# Plasma metabolites in rhesus macaques 14 days after SIV infection versus before, on an ad libitum diet (positive mode)

Rhesus macaques fed without restriction were infected intravenously with a barcoded SIVmac239 virus, and plasma taken 14 days later, during acute infection and before antiretroviral therapy, was compared with plasma from the same animals before infection. Metabolites were measured by reversed-phase LC-MS in positive mode.

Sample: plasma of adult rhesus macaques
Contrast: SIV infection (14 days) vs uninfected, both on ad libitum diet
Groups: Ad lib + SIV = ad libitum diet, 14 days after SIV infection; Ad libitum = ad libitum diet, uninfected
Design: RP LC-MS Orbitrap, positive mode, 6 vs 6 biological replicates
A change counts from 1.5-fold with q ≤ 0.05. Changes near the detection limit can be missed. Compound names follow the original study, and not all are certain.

Of 54 compounds tested, 3 were higher and 3 lower in “Ad lib + SIV” than in “Ad libitum”.

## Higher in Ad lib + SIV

| compound | fold | replicates agreeing |
| --- | --- | --- |
| Palmitoyl serine | 7.1× | 6/6 |
| Palmitoyl threonine | 6× | 6/6 |
| Kynurenine | 2.7× | 6/6 |

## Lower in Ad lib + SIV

| molecule | fold | replicates agreeing |
| --- | --- | --- |
| Citrulline | 4.7× | 6/6 |
| 4,8-Dihydroxyquinoline | 2.1× | 6/6 |
| Indole-3-acrylic acid | 1.5× | 6/6 |

Kynurenine rises, consistent with interferon-driven induction of indoleamine 2,3-dioxygenase, which converts tryptophan to kynurenine during viral infection. Citrulline, made mainly by enterocytes and used as a marker of intestinal epithelial mass, falls almost five-fold, in keeping with the gut damage of acute SIV infection. The N-acyl amino acids palmitoyl serine and palmitoyl threonine also increase several-fold.